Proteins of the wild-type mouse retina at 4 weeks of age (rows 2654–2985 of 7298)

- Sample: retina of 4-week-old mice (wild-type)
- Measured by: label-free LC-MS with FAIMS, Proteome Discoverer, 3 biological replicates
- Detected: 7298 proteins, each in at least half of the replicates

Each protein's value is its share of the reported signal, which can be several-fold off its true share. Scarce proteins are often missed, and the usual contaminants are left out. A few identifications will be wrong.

- Exoc6b Exocyst complex component 6B; 20 ppm
- Gnpda1 Glucosamine-6-phosphate deaminase 1; 20 ppm
- Ubr2 E3 ubiquitin-protein ligase UBR2; 20 ppm
- Camlg Guided entry of tail-anchored proteins factor CAMLG; 20 ppm
- Ndufs4 NADH dehydrogenase [ubiquinone] iron-sulfur protein 4, mitochondrial; 20 ppm
- Rnf31 E3 ubiquitin-protein ligase RNF31; 20 ppm
- Amdhd2 N-acetylglucosamine-6-phosphate deacetylase; 20 ppm
- Cdk9 Cyclin-dependent kinase 9; 20 ppm
- Dctn2 Dynactin subunit 2; 20 ppm
- Fam98a Protein FAM98A; 20 ppm
- Tmem43 Transmembrane protein 43; 20 ppm
- Pcm1 Pericentriolar material 1 protein; 20 ppm
- Fech Ferrochelatase, mitochondrial; 20 ppm
- Tent4b Terminal nucleotidyltransferase 4B; 20 ppm
- Slc1a4 Neutral amino acid transporter A; 20 ppm
- Rigi Antiviral innate immune response receptor RIG-I; 20 ppm
- Tgfbrap1 Transforming growth factor-beta receptor-associated protein 1; 20 ppm
- Smpd3 Sphingomyelin phosphodiesterase 3; 20 ppm
- Naga Alpha-N-acetylgalactosaminidase; 20 ppm
- Adcy2 Adenylate cyclase type 2; 20 ppm
- Arfgap3 ADP-ribosylation factor GTPase-activating protein 3; 20 ppm
- Dhx29 ATP-dependent RNA helicase DHX29; 20 ppm
- Lnpk Endoplasmic reticulum junction formation protein lunapark; 20 ppm
- Echdc1 Ethylmalonyl-CoA decarboxylase; 20 ppm
- Erc1 ELKS/Rab6-interacting/CAST family member 1; 20 ppm
- Capn5 Calpain-5; 20 ppm
- Sephs2 Selenide, water dikinase 2; 20 ppm
- Grb2 Growth factor receptor-bound protein 2; 20 ppm
- Irf2bp1 Interferon regulatory factor 2-binding protein 1; 20 ppm
- Cd47 Leukocyte surface antigen CD47; 20 ppm
- Prkci Protein kinase C iota type; 20 ppm
- Ca3 Carbonic anhydrase 3; 20 ppm
- Ttyh1 Protein tweety homolog 1; 20 ppm
- Trip10 Cdc42-interacting protein 4; 20 ppm
- Pcmt1 Protein-L-isoaspartate(D-aspartate) O-methyltransferase; 20 ppm
- Slc14a1 Urea transporter 1; 20 ppm
- Gtf2e1 General transcription factor IIE subunit 1; 20 ppm
- Bod1l Biorientation of chromosomes in cell division protein 1-like 1; 20 ppm
- Repin1 DNA-binding protein REPIN1; 20 ppm
- Smcr8 Guanine nucleotide exchange protein SMCR8; 20 ppm
- Cope Coatomer subunit epsilon; 20 ppm
- Snrpa1 U2 small nuclear ribonucleoprotein A'; 20 ppm
- Prpf40b Pre-mRNA-processing factor 40 homolog B; 19 ppm
- Arhgef1 Rho guanine nucleotide exchange factor 1; 19 ppm
- Dync2i2 Cytoplasmic dynein 2 intermediate chain 2; 19 ppm
- Pip4k2a Phosphatidylinositol 5-phosphate 4-kinase type-2 alpha; 19 ppm
- Xpot Exportin-T; 19 ppm
- Rpp30 Ribonuclease P protein subunit p30; 19 ppm
- Ak4 Adenylate kinase 4, mitochondrial; 19 ppm
- Sumo3 Small ubiquitin-related modifier 3; 19 ppm
- Igsf3 Immunoglobulin superfamily member 3; 19 ppm
- Ermp1 Endoplasmic reticulum metallopeptidase 1; 19 ppm
- Psmg1 Proteasome assembly chaperone 1; 19 ppm
- Brsk1 Serine/threonine-protein kinase BRSK1; 19 ppm
- Pias4 E3 SUMO-protein ligase PIAS4; 19 ppm
- Marf1 Meiosis regulator and mRNA stability factor 1; 19 ppm
- Hmgb3 High mobility group protein B3; 19 ppm
- Unc13c Protein unc-13 homolog C; 19 ppm
- Golim4 Golgi integral membrane protein 4; 19 ppm
- Tmem30a Cell cycle control protein 50A; 19 ppm
- Vps13a Intermembrane lipid transfer protein VPS13A; 19 ppm
- Scamp3 Secretory carrier-associated membrane protein 3; 19 ppm
- Rps17 Small ribosomal subunit protein eS17; 19 ppm
- Slc18a3 Vesicular acetylcholine transporter; 19 ppm
- Hmox2 Heme oxygenase 2; 19 ppm
- Magee1 Melanoma-associated antigen E1; 19 ppm
- Znf142 Zinc finger protein 142; 19 ppm
- Psd PH and SEC7 domain-containing protein 1; 19 ppm
- Psme4 Proteasome activator complex subunit 4; 19 ppm
- Uck1 Uridine-cytidine kinase 1; 19 ppm
- Ccnk Cyclin-K; 19 ppm
- Ppil2 RING-type E3 ubiquitin-protein ligase PPIL2; 19 ppm
- Eef1e1 Eukaryotic translation elongation factor 1 epsilon-1; 19 ppm
- Rps6ka2 Ribosomal protein S6 kinase alpha-2; 19 ppm
- Rpl36a Large ribosomal subunit protein eL42; 19 ppm
- Setd1a Histone-lysine N-methyltransferase SETD1A; 19 ppm
- Fiz1 Flt3-interacting zinc finger protein 1; 19 ppm
- Lmf2 Lipase maturation factor 2; 19 ppm
- Clcn3 H(+)/Cl(-) exchange transporter 3; 19 ppm
- Plppr4 Phospholipid phosphatase-related protein type 4; 19 ppm
- Thoc2 THO complex subunit 2; 19 ppm
- Eloa Elongin-A; 19 ppm
- Sipa1l3 Signal-induced proliferation-associated 1-like protein 3; 19 ppm
- Fer Tyrosine-protein kinase Fer; 19 ppm
- Erbin Erbin; 19 ppm
- Cherp Calcium homeostasis endoplasmic reticulum protein; 19 ppm
- Mycbp2 E3 ubiquitin-protein ligase MYCBP2; 19 ppm
- Tax1bp1 Tax1-binding protein 1 homolog; 19 ppm
- Slc2a13 Proton myo-inositol cotransporter; 19 ppm
- Stac2 SH3 and cysteine-rich domain-containing protein 2; 19 ppm
- Adrm1 Proteasomal ubiquitin receptor ADRM1; 19 ppm
- Kcnab2 Voltage-gated potassium channel subunit beta-2; 19 ppm
- Farp2 FERM, ARHGEF and pleckstrin domain-containing protein 2; 19 ppm
- Nup85 Nuclear pore complex protein Nup85; 18 ppm
- Gys1 Glycogen [starch] synthase, muscle; 18 ppm
- Extl2 Exostosin-like 2; 18 ppm
- Poldip3 Polymerase delta-interacting protein 3; 18 ppm
- Mindy1 Ubiquitin carboxyl-terminal hydrolase MINDY-1; 18 ppm
- Dhrs4 Dehydrogenase/reductase SDR family member 4; 18 ppm
- Gprasp1 G-protein coupled receptor-associated sorting protein 1; 18 ppm
- Tmem87a Transmembrane protein 87A; 18 ppm
- Mtss1 Protein MTSS 1; 18 ppm
- Man1b1 Endoplasmic reticulum mannosyl-oligosaccharide 1,2-alpha-mannosidase; 18 ppm
- Cdc73 Parafibromin; 18 ppm
- Efr3a Protein EFR3 homolog A; 18 ppm
- Cpne5 Copine-5; 18 ppm
- Tor1aip1 Torsin-1A-interacting protein 1; 18 ppm
- Ak2 Adenylate kinase 2, mitochondrial; 18 ppm
- Eif4h Eukaryotic translation initiation factor 4H; 18 ppm
- Thsd7a Thrombospondin type-1 domain-containing protein 7A; 18 ppm
- Tle3 Transducin-like enhancer protein 3; 18 ppm
- Elfn2 Protein phosphatase 1 regulatory subunit 29; 18 ppm
- Prkcd Protein kinase C delta type; 18 ppm
- Myo7a Unconventional myosin-VIIa; 18 ppm
- Mipep Mitochondrial intermediate peptidase; 18 ppm
- Samd7 Sterile alpha motif domain-containing protein 7; 18 ppm
- Sort1 Sortilin; 18 ppm
- Tsc1 Hamartin; 18 ppm
- Polb DNA polymerase beta; 18 ppm
- Cdk16 Cyclin-dependent kinase 16; 18 ppm
- Usp48 Ubiquitin carboxyl-terminal hydrolase 48; 18 ppm
- Tsen34 tRNA-splicing endonuclease subunit Sen34; 18 ppm
- Apobec2 C->U-editing enzyme APOBEC-2; 18 ppm
- Irf2bpl Probable E3 ubiquitin-protein ligase IRF2BPL; 18 ppm
- Spcs1 Signal peptidase complex subunit 1; 18 ppm
- Phlpp2 PH domain leucine-rich repeat-containing protein phosphatase 2; 18 ppm
- Mto1 5-taurinomethyluridine-[tRNA] synthase subunit MTO1, mitochondrial; 18 ppm
- Rabep1 Rab GTPase-binding effector protein 1; 18 ppm
- Sbno1 Protein strawberry notch homolog 1; 18 ppm
- Unc13a Protein unc-13 homolog A; 18 ppm
- Sh3bgrl2 SH3 domain-binding glutamic acid-rich-like protein 2; 18 ppm
- Hspa2 Heat shock-related 70 kDa protein 2; 18 ppm
- Hmgcs2 Hydroxymethylglutaryl-CoA synthase, mitochondrial; 18 ppm
- Hccs Holocytochrome c-type synthase; 18 ppm
- Rftn2 Raftlin-2; 18 ppm
- Ssrp1 FACT complex subunit SSRP1; 18 ppm
- Rasgrf1 Ras-specific guanine nucleotide-releasing factor 1; 18 ppm
- Scly Selenocysteine lyase; 18 ppm
- Rxrb Retinoic acid receptor RXR-beta; 18 ppm
- Tut1 Speckle targeted PIP5K1A-regulated poly(A) polymerase; 18 ppm
- Slc25a46 Mitochondrial outer membrane protein SLC25A46; 18 ppm
- Slc16a7 Monocarboxylate transporter 2; 18 ppm
- H1-0 Histone H1.0; 18 ppm
- Kiaa0319l Dyslexia-associated protein KIAA0319-like protein; 18 ppm
- Eif2b1 Translation initiation factor eIF2B subunit alpha; 18 ppm
- Abi2 Abl interactor 2; 18 ppm
- Ebpl Emopamil-binding protein-like; 18 ppm
- Yipf3 Protein YIPF3; 18 ppm
- Them4 Acyl-coenzyme A thioesterase THEM4; 18 ppm
- Apc Adenomatous polyposis coli protein; 18 ppm
- Atl2 Atlastin-2; 18 ppm
- Flcn Folliculin; 18 ppm
- Gyg1 Glycogenin-1; 18 ppm
- Wipi2 WD repeat domain phosphoinositide-interacting protein 2; 18 ppm
- Ptprf Receptor-type tyrosine-protein phosphatase F; 18 ppm
- Yes1 Tyrosine-protein kinase Yes; 18 ppm
- Prpf40a Pre-mRNA-processing factor 40 homolog A; 18 ppm
- Kif5a Kinesin heavy chain isoform 5A; 18 ppm
- Ptk7 Inactive tyrosine-protein kinase 7; 18 ppm
- Reln Reelin; 18 ppm
- Hpx Hemopexin; 18 ppm
- Tomm34 Mitochondrial import receptor subunit TOM34; 18 ppm
- Lactb Serine beta-lactamase-like protein LACTB, mitochondrial; 18 ppm
- Anapc7 Anaphase-promoting complex subunit 7; 17 ppm
- Selenoo Protein adenylyltransferase SelO, mitochondrial; 17 ppm
- Klhl41 Kelch-like protein 41; 17 ppm
- Ppox Protoporphyrinogen oxidase; 17 ppm
- Lman2l VIP36-like protein; 17 ppm
- Ftl1 Ferritin light chain 1; 17 ppm
- Nasp Nuclear autoantigenic sperm protein; 17 ppm
- Clcn6 H(+)/Cl(-) exchange transporter 6; 17 ppm
- Arhgap12 Rho GTPase-activating protein 12; 17 ppm
- Nln Neurolysin, mitochondrial; 17 ppm
- Crbn Protein cereblon; 17 ppm
- Tbc1d15 TBC1 domain family member 15; 17 ppm
- Mdm1 Nuclear protein MDM1; 17 ppm
- Dad1 Dolichyl-diphosphooligosaccharide--protein glycosyltransferase subunit DAD1; 17 ppm
- Fbxo21 F-box only protein 21; 17 ppm
- Tatdn1 Deoxyribonuclease TATDN1; 17 ppm
- Wdr91 WD repeat-containing protein 91; 17 ppm
- Sdk2 Protein sidekick-2; 17 ppm
- Gdpgp1 GDP-D-glucose phosphorylase 1; 17 ppm
- Phka2 Phosphorylase b kinase regulatory subunit alpha, liver isoform; 17 ppm
- Ints3 Integrator complex subunit 3; 17 ppm
- Sdr39u1 Epimerase family protein SDR39U1; 17 ppm
- B3glct Beta-1,3-glucosyltransferase; 17 ppm
- Cacna2d2 Voltage-dependent calcium channel subunit alpha-2/delta-2; 17 ppm
- Tbc1d13 TBC1 domain family member 13; 17 ppm
- Gna13 Guanine nucleotide-binding protein subunit alpha-13; 17 ppm
- Atp6ap2 Renin receptor; 17 ppm
- Ift81 Intraflagellar transport protein 81 homolog; 17 ppm
- Galt Galactose-1-phosphate uridylyltransferase; 17 ppm
- Eif2b2 Translation initiation factor eIF2B subunit beta; 17 ppm
- Gpaa1 GPI-anchor transamidase component GPAA1; 17 ppm
- Cav1 Caveolin-1; 17 ppm
- Ppp1r37 Protein phosphatase 1 regulatory subunit 37; 17 ppm
- Zdhhc5 Palmitoyltransferase ZDHHC5; 17 ppm
- Spats2 Spermatogenesis-associated serine-rich protein 2; 17 ppm
- Wdr12 Ribosome biogenesis protein WDR12; 17 ppm
- Ap3s1 AP-3 complex subunit sigma-1; 17 ppm
- Pnkd Probable thioesterase PNKD; 17 ppm
- Rab11fip5 Rab11 family-interacting protein 5; 17 ppm
- Bpgm Bisphosphoglycerate mutase; 17 ppm
- Ccdc186 Coiled-coil domain-containing protein 186; 17 ppm
- Gja8 Gap junction alpha-8 protein; 17 ppm
- Heph Hephaestin; 17 ppm
- Arhgap24 Rho GTPase-activating protein 24; 17 ppm
- Mesd LRP chaperone MESD; 17 ppm
- Frmpd4 FERM and PDZ domain-containing protein 4; 17 ppm
- Clybl Citramalyl-CoA lyase, mitochondrial; 17 ppm
- Mtmr2 Phosphatidylinositol-3,5-bisphosphate 3-phosphatase MTMR2; 17 ppm
- Vps39 Vam6/Vps39-like protein; 17 ppm
- Cisd2 CDGSH iron-sulfur domain-containing protein 2; 17 ppm
- Wdtc1 WD and tetratricopeptide repeats protein 1; 17 ppm
- Gtf2f1 General transcription factor IIF subunit 1; 17 ppm
- Eloc Elongin-C; 17 ppm
- Arxes2 Adipocyte-related X-chromosome expressed sequence 2; 17 ppm
- Phyhip Phytanoyl-CoA hydroxylase-interacting protein; 17 ppm
- Mtmr3 Phosphatidylinositol-3,5-bisphosphate 3-phosphatase MTMR3; 17 ppm
- Git2 ARF GTPase-activating protein GIT2; 17 ppm
- Mta1 Metastasis-associated protein MTA1; 17 ppm
- Prkd1 Serine/threonine-protein kinase D1; 17 ppm
- Galnt2 Polypeptide N-acetylgalactosaminyltransferase 2; 17 ppm
- Wwc2 Protein WWC2; 17 ppm
- Ppp1ca Serine/threonine-protein phosphatase PP1-alpha catalytic subunit; 17 ppm
- Chn2 Beta-chimaerin; 16 ppm
- Mettl13 eEF1A lysine and N-terminal methyltransferase; 16 ppm
- Cage1 Cancer-associated gene 1 protein homolog; 16 ppm
- Mest Mesoderm-specific transcript protein; 16 ppm
- Kiaa1549 UPF0606 protein KIAA1549; 16 ppm
- Trappc4 Trafficking protein particle complex subunit 4; 16 ppm
- Oscp1 Protein OSCP1; 16 ppm
- Snx25 Sorting nexin-25; 16 ppm
- Tollip Toll-interacting protein; 16 ppm
- Ikbkb Inhibitor of nuclear factor kappa-B kinase subunit beta; 16 ppm
- Asph Aspartyl/asparaginyl beta-hydroxylase; 16 ppm
- Ubfd1 Ubiquitin domain-containing protein UBFD1; 16 ppm
- Ppp4c Serine/threonine-protein phosphatase 4 catalytic subunit; 16 ppm
- Crb1 Protein crumbs homolog 1; 16 ppm
- Rab8b Ras-related protein Rab-8B; 16 ppm
- Uqcrb Cytochrome b-c1 complex subunit 7; 16 ppm
- Taok2 Serine/threonine-protein kinase TAO2; 16 ppm
- Rab2b Ras-related protein Rab-2B; 16 ppm
- Fabp5 Fatty acid-binding protein 5; 16 ppm
- Rabepk Rab9 effector protein with kelch motifs; 16 ppm
- Ndufa7 NADH dehydrogenase [ubiquinone] 1 alpha subcomplex subunit 7; 16 ppm
- Tenm4 Teneurin-4; 16 ppm
- Evi5 Ecotropic viral integration site 5 protein; 16 ppm
- Tpmt Thiopurine S-methyltransferase; 16 ppm
- Tmem237 Transmembrane protein 237; 16 ppm
- Sri Sorcin; 16 ppm
- Dgkz Diacylglycerol kinase zeta; 16 ppm
- Rab4b Ras-related protein Rab-4B; 16 ppm
- Amt Aminomethyltransferase, mitochondrial; 16 ppm
- Crygb Gamma-crystallin B; 16 ppm
- Grm6 Metabotropic glutamate receptor 6; 16 ppm
- Tspyl4 Testis-specific Y-encoded-like protein 4; 16 ppm
- Pmpcb Mitochondrial-processing peptidase subunit beta; 16 ppm
- Casp3 Caspase-3; 16 ppm
- Nrxn2 Neurexin-2; 16 ppm
- Tubg1 Tubulin gamma-1 chain; 16 ppm
- Snrpg Small nuclear ribonucleoprotein G; 16 ppm
- Epg5 Ectopic P granules protein 5 homolog; 16 ppm
- Nufip2 FMR1-interacting protein NUFIP2; 16 ppm
- Fsd1 Fibronectin type III and SPRY domain-containing protein 1; 16 ppm
- Mark4 MAP/microtubule affinity-regulating kinase 4; 16 ppm
- Ephx1 Epoxide hydrolase 1; 16 ppm
- Ces1c Carboxylesterase 1C; 16 ppm
- Stard10 START domain-containing protein 10; 16 ppm
- Zyx Zyxin; 16 ppm
- Gpx1 Glutathione peroxidase 1; 16 ppm
- Cryzl1 Quinone oxidoreductase-like protein 1; 16 ppm
- Poc5 Centrosomal protein POC5; 16 ppm
- Thoc1 THO complex subunit 1; 16 ppm
- Ergic3 Endoplasmic reticulum-Golgi intermediate compartment protein 3; 16 ppm
- Afg2a ATPase family gene 2 protein homolog A; 16 ppm
- Tp53rkb EKC/KEOPS complex subunit Tp53rkb; 16 ppm
- Afg1l AFG1-like ATPase; 16 ppm
- Abcc1 Multidrug resistance-associated protein 1; 16 ppm
- Sdhd Succinate dehydrogenase [ubiquinone] cytochrome b small subunit, mitochondrial; 16 ppm
- Snx4 Sorting nexin-4; 16 ppm
- Vars2 Valine--tRNA ligase, mitochondrial; 16 ppm
- Atp5f1d ATP synthase F(1) complex subunit delta, mitochondrial; 16 ppm
- Ppil1 Peptidyl-prolyl cis-trans isomerase-like 1; 16 ppm
- Alcam CD166 antigen; 16 ppm
- Nup133 Nuclear pore complex protein Nup133; 16 ppm
- Ctcf Transcriptional repressor CTCF; 16 ppm
- IntS13 Integrator complex subunit 13; 16 ppm
- Mid1 E3 ubiquitin-protein ligase Midline-1; 16 ppm
- Map1lc3b Microtubule-associated protein 1 light chain 3 beta; 16 ppm
- Acsl4 Long-chain-fatty-acid--CoA ligase 4; 16 ppm
- Cog6 Conserved oligomeric Golgi complex subunit 6; 16 ppm
- Rbsn Rabenosyn-5; 16 ppm
- Dync2li1 Cytoplasmic dynein 2 light intermediate chain 1; 16 ppm
- Agtpbp1 Cytosolic carboxypeptidase 1; 16 ppm
- Arhgap21 Rho GTPase-activating protein 21; 16 ppm
- Heatr3 HEAT repeat-containing protein 3; 16 ppm
- Adgrl2 Adhesion G protein-coupled receptor L2; 16 ppm
- Creld1 Protein disulfide isomerase Creld1; 16 ppm
- Hbs1l HBS1-like protein; 15 ppm
- Magi3 Membrane-associated guanylate kinase, WW and PDZ domain-containing protein 3; 15 ppm
- Sec11a Signal peptidase complex catalytic subunit SEC11A; 15 ppm
- Tnik Traf2 and NCK-interacting protein kinase; 15 ppm
- Csnk1a1 Casein kinase I isoform alpha; 15 ppm
- Hspa14 Heat shock 70 kDa protein 14; 15 ppm
- Egfr Epidermal growth factor receptor; 15 ppm
- Mboat7 Membrane-bound acylglycerophosphatidylinositol O-acyltransferase MBOAT7; 15 ppm
- Nt5c3a Cytosolic 5'-nucleotidase 3A; 15 ppm
- Ablim1 Actin-binding LIM protein 1; 15 ppm
- Atp8a1 Phospholipid-transporting ATPase IA; 15 ppm
- Daglb Diacylglycerol lipase-beta; 15 ppm
- Prkar1b cAMP-dependent protein kinase type I-beta regulatory subunit; 15 ppm
- Atg16l1 Autophagy-related protein 16-1; 15 ppm
- Fam50a Protein FAM50A; 15 ppm
- Rab11b Ras-related protein Rab-11B; 15 ppm
- Cstf1 Cleavage stimulation factor subunit 1; 15 ppm
- Slc24a4 Sodium/potassium/calcium exchanger 4; 15 ppm
- Lamp2 Lysosome-associated membrane glycoprotein 2; 15 ppm
- Camsap3 Calmodulin-regulated spectrin-associated protein 3; 15 ppm
- Asic2 Acid-sensing ion channel 2; 15 ppm
- Ldb1 LIM domain-binding protein 1; 15 ppm
- Mtx1 Metaxin-1; 15 ppm
- Cluh Clustered mitochondria protein homolog; 15 ppm
- Ubxn7 UBX domain-containing protein 7; 15 ppm
- Mfn1 Mitofusin-1; 15 ppm
- Gmpr GMP reductase 1; 15 ppm
- Alg9 Alpha-1,2-mannosyltransferase ALG9; 15 ppm
- Cbl E3 ubiquitin-protein ligase CBL; 15 ppm
- Hspa13 Heat shock 70 kDa protein 13; 15 ppm
- Opa3 Optic atrophy 3 protein homolog; 15 ppm
- Ep400 E1A-binding protein p400; 15 ppm
- Raly RNA-binding protein Raly; 15 ppm